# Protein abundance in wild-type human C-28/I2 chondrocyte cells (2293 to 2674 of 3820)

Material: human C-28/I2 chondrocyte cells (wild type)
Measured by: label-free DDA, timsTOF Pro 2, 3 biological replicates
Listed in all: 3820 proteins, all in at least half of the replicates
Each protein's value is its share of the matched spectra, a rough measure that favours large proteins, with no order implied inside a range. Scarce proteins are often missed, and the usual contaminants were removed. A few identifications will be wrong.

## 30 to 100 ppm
symbol	name
AAK1	AP2-associated protein kinase 1
AAMP	Angio-associated migratory cell protein
ABCB7	Iron-sulfur clusters transporter ABCB7, mitochondrial
ACADSB	Short/branched chain specific acyl-CoA dehydrogenase, mitochondrial
ACOX3	Peroxisomal acyl-coenzyme A oxidase 3
ACP2	Lysosomal acid phosphatase
ACSF2	Medium-chain acyl-CoA ligase ACSF2, mitochondrial
ACTR10	Actin-related protein 10
AGO2	Protein argonaute-2
AK4	Adenylate kinase 4, mitochondrial
AKAP8	A-kinase anchor protein 8
ANAPC7	Anaphase-promoting complex subunit 7
ANKLE2	Ankyrin repeat and LEM domain-containing protein 2
ARFIP1	Arfaptin-1
ARID2	AT-rich interactive domain-containing protein 2
ARL6IP1	ADP-ribosylation factor-like protein 6-interacting protein 1
ARL6IP4	ADP-ribosylation factor-like protein 6-interacting protein 4
ARL6IP5	PRA1 family protein 3
ARMT1	Damage-control phosphatase ARMT1
ARPIN	Arpin
AS3MT	Arsenite methyltransferase
ASS1	Argininosuccinate synthase
ATL2	Atlastin-2
ATP2B1	Plasma membrane calcium-transporting ATPase 1
ATP5F1E/ATP5F1EP2	ATP synthase F(1) complex subunit epsilon, mitochondrial
ATP6V0A1	V-type proton ATPase 116 kDa subunit a 1
AURKB	Aurora kinase B
B4GAT1	Beta-1,4-glucuronyltransferase 1
BAD	Bcl2-associated agonist of cell death
BAG5	BAG family molecular chaperone regulator 5
BAIAP2	BAR/IMD domain-containing adapter protein 2
BASP1	Brain acid soluble protein 1
BIRC6	Dual E2 ubiquitin-conjugating enzyme/E3 ubiquitin-protein ligase BIRC6
BOD1L1	Biorientation of chromosomes in cell division protein 1-like 1
BOLA2	BolA-like protein 2
BPNT2	Golgi-resident adenosine 3',5'-bisphosphate 3'-phosphatase
BRCC3	Lys-63-specific deubiquitinase BRCC36
BRI3BP	BRI3-binding protein
BYSL	Bystin
CAB39	Calcium-binding protein 39
CAMSAP2	Calmodulin-regulated spectrin-associated protein 2
CARHSP1	Calcium-regulated heat-stable protein 1
CASP3	Caspase-3
CBFB	Core-binding factor subunit beta
CBX8	Chromobox protein homolog 8
CCDC134	Coiled-coil domain-containing protein 134
CCDC86	Coiled-coil domain-containing protein 86
CCNB1	G2/mitotic-specific cyclin-B1
CCNK	Cyclin-K
CDC27	Cell division cycle protein 27 homolog
CDK5	Cyclin-dependent kinase 5
CDK9	Cyclin-dependent kinase 9
CDS2	Phosphatidate cytidylyltransferase 2
CFAP20	Cilia- and flagella-associated protein 20
CGGBP1	CGG triplet repeat-binding protein 1
CHCHD2P9/CHCHD2	Putative coiled-coil-helix-coiled-coil-helix domain-containing protein CHCHD2P9, mitochondrial
CHCHD6	MICOS complex subunit MIC25
CHD1L	Chromodomain-helicase-DNA-binding protein 1-like
CHD3	Chromodomain-helicase-DNA-binding protein 3
CHEK1	Serine/threonine-protein kinase Chk1
CHMP5	Charged multivesicular body protein 5
CHTF18	Chromosome transmission fidelity protein 18 homolog
CISD2	CDGSH iron-sulfur domain-containing protein 2
CLPB	Mitochondrial disaggregase
CLUH	Clustered mitochondria protein homolog
CNOT3	CCR4-NOT transcription complex subunit 3
CNOT9	CCR4-NOT transcription complex subunit 9
COASY	Bifunctional coenzyme A synthase
COL18A1	Collagen alpha-1(XVIII) chain
COMT	Catechol O-methyltransferase
COPS8	COP9 signalosome complex subunit 8
COQ9	Ubiquinone biosynthesis protein COQ9, mitochondrial
COX5B	Cytochrome c oxidase subunit 5B, mitochondrial
CPNE2	Copine-2
CREBBP	CREB-binding protein
CUL4A	Cullin-4A
CWC22	Pre-mRNA-splicing factor CWC22 homolog
CWF19L1	CWF19-like protein 1
CYB5R1	NADH-cytochrome b5 reductase 1
CZIB	CXXC motif containing zinc binding protein
DCAF1	DDB1- and CUL4-associated factor 1
DCAF13	DDB1- and CUL4-associated factor 13
DCAF7	DDB1- and CUL4-associated factor 7
DCK	Deoxycytidine kinase
DDX10	Probable ATP-dependent RNA helicase DDX10
DDX49	Probable ATP-dependent RNA helicase DDX49
DEGS1	Sphingolipid delta(4)-desaturase DES1
DFFA	DNA fragmentation factor subunit alpha
DHTKD1	2-oxoadipate dehydrogenase complex component E1
DLGAP5	Disks large-associated protein 5
DNAJC11	DnaJ homolog subfamily C member 11
DNAJC3	DnaJ homolog subfamily C member 3
DOCK7	Dedicator of cytokinesis protein 7
DPYSL4	Dihydropyrimidinase-related protein 4
DSN1	Kinetochore-associated protein DSN1 homolog
DTD1	D-aminoacyl-tRNA deacylase 1
DUSP3	Dual specificity protein phosphatase 3
DVL2	Segment polarity protein dishevelled homolog DVL-2
EBP	3-beta-hydroxysteroid-Delta(8),Delta(7)-isomerase
ECT2	Protein ECT2
EFEMP1	EGF-containing fibulin-like extracellular matrix protein 1
EFHD1	EF-hand domain-containing protein D1
EFL1	Elongation factor-like GTPase 1
EHMT2	Histone-lysine N-methyltransferase EHMT2
EIF2B2	Translation initiation factor eIF2B subunit beta
EIF2B4	Translation initiation factor eIF2B subunit delta
ENSA	Alpha-endosulfine
EOGT	EGF domain-specific O-linked N-acetylglucosamine transferase
EPB41L1	Band 4.1-like protein 1
EPS15L1	Epidermal growth factor receptor substrate 15-like 1
ERLEC1	Endoplasmic reticulum lectin 1
ESYT2	Extended synaptotagmin-2
EXOC3	Exocyst complex component 3
EXOC8	Exocyst complex component 8
EXOSC5	Exosome complex component RRP46
EXOSC9	Exosome complex component RRP45
FADS2	Acyl-CoA 6-desaturase
FAM91A1	Protein FAM91A1
FAM98A	Protein FAM98A
FASTKD5	FAST kinase domain-containing protein 5, mitochondrial
FBLN1	Fibulin-1
FDXR	NADPH:adrenodoxin oxidoreductase, mitochondrial
FGF2	Fibroblast growth factor 2
FKBP5	Peptidyl-prolyl cis-trans isomerase FKBP5
FN3KRP	Ketosamine-3-kinase
GCLM	Glutamate--cysteine ligase regulatory subunit
GINS1	DNA replication complex GINS protein PSF1
GIT2	ARF GTPase-activating protein GIT2
GLIPR2	Golgi-associated plant pathogenesis-related protein 1
GMPPB	Mannose-1-phosphate guanylyltransferase catalytic subunit beta
GMPR2	GMP reductase 2
GNAO1	Guanine nucleotide-binding protein G(o) subunit alpha
GNG12	Guanine nucleotide-binding protein G(I)/G(S)/G(O) subunit gamma-12
GNL1	Guanine nucleotide-binding protein-like 1
GNL2	Nucleolar GTP-binding protein 2
GNPDA1/GNPDA2	Glucosamine-6-phosphate deaminase 1
GOLGA5	Golgin subfamily A member 5
GOPC	Golgi-associated PDZ and coiled-coil motif-containing protein
GOSR2	Golgi SNAP receptor complex member 2
GPATCH8	G patch domain-containing protein 8
GPR107	Protein GPR107
GSDME	Gasdermin-E
GTF2B	Transcription initiation factor IIB
GTF2E1	General transcription factor IIE subunit 1
GTF3C3	General transcription factor 3C polypeptide 3
GULP1	PTB domain-containing engulfment adapter protein 1
GUSB	Beta-glucuronidase
H1-1	Histone H1.1
H2AC21	Histone H2A type 2-B
HCCS	Holocytochrome c-type synthase
HIKESHI	Protein Hikeshi
HMGN4	High mobility group nucleosome-binding domain-containing protein 4
HPCAL1	Hippocalcin-like protein 1
HRAS	GTPase HRas
HSPG2	Basement membrane-specific heparan sulfate proteoglycan core protein
IDI1	Isopentenyl-diphosphate Delta-isomerase 1
IGBP1	Immunoglobulin-binding protein 1
INA	Alpha-internexin
INPPL1	Phosphatidylinositol 3,4,5-trisphosphate 5-phosphatase 2
INTS6	Integrator complex subunit 6
IWS1	Protein IWS1 homolog
JAGN1	Protein jagunal homolog 1
KDELR1	ER lumen protein-retaining receptor 1
KIF15	Kinesin-like protein KIF15
KIF2A	Kinesin-like protein KIF2A
KLC2	Kinesin light chain 2
KRI1	Protein KRI1 homolog
LACTB2	Endoribonuclease LACTB2
LAMB2	Laminin subunit beta-2
LAMP1	Lysosome-associated membrane glycoprotein 1
LARP7	La-related protein 7
LEO1	RNA polymerase-associated protein LEO1
LLPH	Protein LLP homolog
LMAN2L	VIP36-like protein
LSG1	Large subunit GTPase 1 homolog
LSM8	U6 snRNA-associated Sm-like protein LSm8
LTN1	E3 ubiquitin-protein ligase listerin
MAP1S	Microtubule-associated protein 1S
MAP2K4	Dual specificity mitogen-activated protein kinase kinase 4
MAP3K20	Mitogen-activated protein kinase kinase kinase 20
MAP7D1	MAP7 domain-containing protein 1
MARCHF5	E3 ubiquitin-protein ligase MARCHF5
MBNL1	Muscleblind-like protein 1
MCU	Calcium uniporter protein, mitochondrial
ME1	NADP-dependent malic enzyme
MEAF6	Chromatin modification-related protein MEAF6
MED1	Mediator of RNA polymerase II transcription subunit 1
MEN1	Menin
MFF	Mitochondrial fission factor
MINPP1	Multiple inositol polyphosphate phosphatase 1
MIPEP	Mitochondrial intermediate peptidase
MMAB	Corrinoid adenosyltransferase MMAB
MMGT1	ER membrane protein complex subunit 5
MORF4L2	Mortality factor 4-like protein 2
MPDU1	Mannose-P-dolichol utilization defect 1 protein
MPI	Mannose-6-phosphate isomerase
MRPL24	Large ribosomal subunit protein uL24m
MRPL28	Large ribosomal subunit protein bL28m
MRPL38	Large ribosomal subunit protein mL38
MRPL40	Large ribosomal subunit protein mL40
MRPL44	Large ribosomal subunit protein mL44
MRPL53	Large ribosomal subunit protein mL53
MRPL9	Large ribosomal subunit protein bL9m
MRPS18A	Large ribosomal subunit protein mL66
MRPS2	Small ribosomal subunit protein uS2m
MRPS24	Small ribosomal subunit protein uS3m
MRPS5	Small ribosomal subunit protein uS5m
MT-ND1	NADH-ubiquinone oxidoreductase chain 1
MT-ND5	NADH-ubiquinone oxidoreductase chain 5
MYH14	Myosin-14
NACC1	Nucleus accumbens-associated protein 1
NAGA	Alpha-N-acetylgalactosaminidase
NCBP2	Nuclear cap-binding protein subunit 2
NCOR2	Nuclear receptor corepressor 2
NDUFAF1	Complex I intermediate-associated protein 30, mitochondrial
NDUFB7	NADH dehydrogenase [ubiquinone] 1 beta subcomplex subunit 7
NDUFS5	NADH dehydrogenase [ubiquinone] iron-sulfur protein 5
NDUFS6	NADH dehydrogenase [ubiquinone] iron-sulfur protein 6, mitochondrial
NDUFV2	NADH dehydrogenase [ubiquinone] flavoprotein 2, mitochondrial
NEK9	Serine/threonine-protein kinase Nek9
NFKB2	Nuclear factor NF-kappa-B p100 subunit
NHERF2	Na(+)/H(+) exchange regulatory cofactor NHE-RF2
NHLRC2	NHL repeat-containing protein 2
NIPBL	Nipped-B-like protein
NIPSNAP3A	Protein NipSnap homolog 3A
NMT2	Glycylpeptide N-tetradecanoyltransferase 2
NOC4L	Nucleolar complex protein 4 homolog
NOL11	Nucleolar protein 11
NOSIP	Nitric oxide synthase-interacting protein
NPM3	Nucleoplasmin-3
NR3C1	Glucocorticoid receptor
NTMT1	N-terminal Xaa-Pro-Lys N-methyltransferase 1
NTPCR	Cancer-related nucleoside-triphosphatase
NUDCD3	NudC domain-containing protein 3
NUFIP2	FMR1-interacting protein NUFIP2
NUP58	Nucleoporin p58/p45
NUP62	Nuclear pore glycoprotein p62
NUSAP1	Nucleolar and spindle-associated protein 1
NXN	Nucleoredoxin
P3H3	Prolyl 3-hydroxylase 3
PAPSS1	Bifunctional 3'-phosphoadenosine 5'-phosphosulfate synthase 1
PCCA	Propionyl-CoA carboxylase alpha chain, mitochondrial
PDCL3	Phosducin-like protein 3
PFDN2	Prefoldin subunit 2
PIGK	GPI-anchor transamidase
PIH1D1	PIH1 domain-containing protein 1
PIK3C2A	Phosphatidylinositol 4-phosphate 3-kinase C2 domain-containing subunit alpha
PIP5K1A	Phosphatidylinositol 4-phosphate 5-kinase type-1 alpha
PLAA	Phospholipase A-2-activating protein
PLBD2	Putative phospholipase B-like 2
PLP2	Proteolipid protein 2
PLSCR1	Phospholipid scramblase 1
POLD2	DNA polymerase delta subunit 2
POLE3	DNA polymerase epsilon subunit 3
POLR1A	DNA-directed RNA polymerase I subunit RPA1
POLR2H	DNA-directed RNA polymerases I, II, and III subunit RPABC3
PPAT	Amidophosphoribosyltransferase
PPFIA1	Liprin-alpha-1
PPIH	Peptidyl-prolyl cis-trans isomerase H
PPIL3	Peptidyl-prolyl cis-trans isomerase-like 3
PPP1R10	Serine/threonine-protein phosphatase 1 regulatory subunit 10
PPP1R13L	RelA-associated inhibitor
PPP1R8	Nuclear inhibitor of protein phosphatase 1
PPP2R5C	Serine/threonine-protein phosphatase 2A 56 kDa regulatory subunit gamma isoform
PPP2R5D	Serine/threonine-protein phosphatase 2A 56 kDa regulatory subunit delta isoform
PPP4C	Serine/threonine-protein phosphatase 4 catalytic subunit
PPP6R1	Serine/threonine-protein phosphatase 6 regulatory subunit 1
PPP6R3	Serine/threonine-protein phosphatase 6 regulatory subunit 3
PQBP1	Polyglutamine-binding protein 1
PRCC	Proline-rich protein PRCC
PRPF38A	Pre-mRNA-splicing factor 38A
PRRC2A	Protein PRRC2A
PSMB9	Proteasome subunit beta type-9
PSME3IP1	PSME3-interacting protein
PSME4	Proteasome activator complex subunit 4
PSMF1	Proteasome inhibitor PI31 subunit
PTDSS1	Phosphatidylserine synthase 1
PTGFRN	Prostaglandin F2 receptor negative regulator
PTPN2	Tyrosine-protein phosphatase non-receptor type 2
PTPN23	Tyrosine-protein phosphatase non-receptor type 23
PTTG1IP	Pituitary tumor-transforming gene 1 protein-interacting protein
PUM1	Pumilio homolog 1
RAB22A	Ras-related protein Rab-22A
RAB23	Ras-related protein Rab-23
RAB3GAP2	Rab3 GTPase-activating protein non-catalytic subunit
RAB9A	Ras-related protein Rab-9A
RAD23A	UV excision repair protein RAD23 homolog A
RALB	Ras-related protein Ral-B
RALGAPA1	Ral GTPase-activating protein subunit alpha-1
RALGAPB	Ral GTPase-activating protein subunit beta
RARS2	Probable arginine--tRNA ligase, mitochondrial
RBM10	RNA-binding protein 10
RBM19	Probable RNA-binding protein 19
RBM34	RNA-binding protein 34
RBMS1	RNA-binding motif, single-stranded-interacting protein 1
RBX1	E3 ubiquitin-protein ligase RBX1
RIDA	2-iminobutanoate/2-iminopropanoate deaminase
RIOX1	Ribosomal oxygenase 1
RPL26L1	Ribosomal protein uL24-like
RPL39/RPL39P5	Large ribosomal subunit protein eL39
RPLP1	Large ribosomal subunit protein P1
RPS27L	Ribosomal protein eS27-like
RUFY1	RUN and FYVE domain-containing protein 1
S100A13	Protein S100-A13
SAFB2	Scaffold attachment factor B2
SAP30BP	SAP30-binding protein
SCAF11	Protein SCAF11
SCYL2	SCY1-like protein 2
SDHC	Succinate dehydrogenase cytochrome b560 subunit, mitochondrial
SERF2	Small EDRK-rich factor 2
SFXN3	Sideroflexin-3
SH3BP4	SH3 domain-binding protein 4
SH3GL1	Endophilin-A2
SLC25A15	Mitochondrial ornithine transporter 1
SLC25A32	Solute carrier family 25 member 32
SLC25A4	ADP/ATP translocase 1
SLC35E1	Solute carrier family 35 member E1
SLC44A2	Choline transporter-like protein 2
SMAD4	Mothers against decapentaplegic homolog 4
SMG8	Nonsense-mediated mRNA decay factor SMG8
SNAP23	Synaptosomal-associated protein 23
SNTB2	Beta-2-syntrophin
SNX17	Sorting nexin-17
SNX27	Sorting nexin-27
SNX5	Sorting nexin-5
SOAT1	Sterol O-acyltransferase 1
SPATS2	Spermatogenesis-associated serine-rich protein 2
SPECC1	Cytospin-B
SPIN1	Spindlin-1
SRSF4	Serine/arginine-rich splicing factor 4
SSR1	Translocon-associated protein subunit alpha
STRN	Striatin
STX4	Syntaxin-4
STX7	Syntaxin-7
SUPV3L1	ATP-dependent RNA helicase SUPV3L1, mitochondrial
SYNE2	Nesprin-2
SYNJ2BP	Synaptojanin-2-binding protein
SYNPO	Synaptopodin
TAP2	Antigen peptide transporter 2
TGFB2	Transforming growth factor beta-2 proprotein
THEM6	Protein THEM6
THOC1	THO complex subunit 1
TIMM17A	Mitochondrial import inner membrane translocase subunit Tim17-A
TLE3	Transducin-like enhancer protein 3
TMA7	Translation machinery-associated protein 7
TMEM109	Voltage-gated monoatomic cation channel TMEM109
TMEM126A	Transmembrane protein 126A
TMEM205	Transmembrane protein 205
TMEM245	Transmembrane protein 245
TMEM97	Sigma intracellular receptor 2
TMTC3	Protein O-mannosyl-transferase TMTC3
TOMM20	Mitochondrial import receptor subunit TOM20 homolog
TOMM22	Mitochondrial import receptor subunit TOM22 homolog
TPD52	Tumor protein D52
TTC9C	Tetratricopeptide repeat protein 9C
TTI1	TELO2-interacting protein 1 homolog
TTLL12	Tubulin--tyrosine ligase-like protein 12
UBE2E1	Ubiquitin-conjugating enzyme E2 E1
UBE2L6	Ubiquitin/ISG15-conjugating enzyme E2 L6
UBE2T	Ubiquitin-conjugating enzyme E2 T
UBE2V2	Ubiquitin-conjugating enzyme E2 variant 2
UBR7	Putative E3 ubiquitin-protein ligase UBR7
UPF2	Regulator of nonsense transcripts 2
URB1	Nucleolar pre-ribosomal-associated protein 1
USP16	Ubiquitin carboxyl-terminal hydrolase 16
USP22	Ubiquitin carboxyl-terminal hydrolase 22
USP47	Ubiquitin carboxyl-terminal hydrolase 47
UTP15	U3 small nucleolar RNA-associated protein 15 homolog
VAMP7	Vesicle-associated membrane protein 7
WASHC2A	WASH complex subunit 2A
WDR12	Ribosome biogenesis protein WDR12
WDR46	WD repeat-containing protein 46
WDR74	WD repeat-containing protein 74
XRN1	5'-3' exoribonuclease 1
YAP1	Transcriptional coactivator YAP1
YKT6	Synaptobrevin homolog YKT6
YTHDC2	3'-5' RNA helicase YTHDC2
YTHDF3	YTH domain-containing family protein 3
ZC3H7B	Zinc finger CCCH domain-containing protein 7B
ZCCHC8	Zinc finger CCHC domain-containing protein 8
ZGPAT	Zinc finger CCCH-type with G patch domain-containing protein
ZPR1	Zinc finger protein ZPR1